**Myotrophin (MTPN), Macaca mulatta**

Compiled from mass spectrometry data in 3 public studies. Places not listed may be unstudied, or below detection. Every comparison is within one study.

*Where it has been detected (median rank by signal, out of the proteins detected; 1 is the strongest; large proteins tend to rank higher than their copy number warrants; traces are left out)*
* thymus | no. 170 of 6800 (1 study)
* hippocampus | no. 620 of 5800 (1 study)
* aortic arch | no. 740 of 4800 (1 study)
* entorhinal cortex | no. 400 of 1300 (1 study)
* carotid artery | no. 760 of 4500 (1 study)
* fallopian tube | no. 960 of 6400 (1 study)
* supramarginal gyrus | no. 960 of 6200 (1 study)
* uterus | no. 890 of 4800 (1 study)
* dorsolateral prefrontal cortex | no. 420 of 1100 (1 study)
* lung | no. 1100 of 6200 (1 study)
* pituitary gland | no. 1200 of 7200 (1 study)
* adrenal gland | no. 1200 of 7100 (1 study)
* ovary | no. 970 of 4400 (1 study)
* spleen | no. 1200 of 6400 (1 study)
* superior temporal gyrus | no. 1200 of 6000 (1 study)
* duodenum | no. 1200 of 5900 (1 study)
* primary visual cortex | no. 560 of 1200 (1 study)
* facial skin | no. 980 of 3400 (1 study)
* hypothalamus | no. 1300 of 6100 (1 study)
* ileocecum | no. 1300 of 5300 (1 study)
* femoral artery | no. 1100 of 3500 (1 study)
* stomach | no. 1500 of 6600 (1 study)
* frontal pole | no. 1500 of 6000 (1 study)
* femoral vein | no. 1100 of 3300 (1 study)
* cecum | no. 1800 of 6500 (1 study)
* skeletal muscle | no. 1100 of 2000 (1 study)
* kidney | no. 2000 of 5900 (1 study)
* thyroid gland | no. 1900 of 5000 (1 study)
* skin of back | no. 2000 of 5300 (1 study)
* pancreas | no. 2200 of 5300 (1 study)
* liver | no. 2400 of 4900 (1 study)
* heart | no. 2100 of 3300 (1 study)

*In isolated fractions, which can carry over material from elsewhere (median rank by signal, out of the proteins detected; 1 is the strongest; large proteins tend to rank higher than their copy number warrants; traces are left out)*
* prefrontal cortex, heat-stable fraction | no. 300 of 1200 (1 study)

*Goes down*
* elderly (23-27 years) vs young adult (7-8 years) — aortic arch of female rhesus macaques — 1.7× (n=4)
* elderly (23-27 years) vs juvenile (3 years) — supramarginal gyrus of the brain of female rhesus macaques — 1.6× (n=4)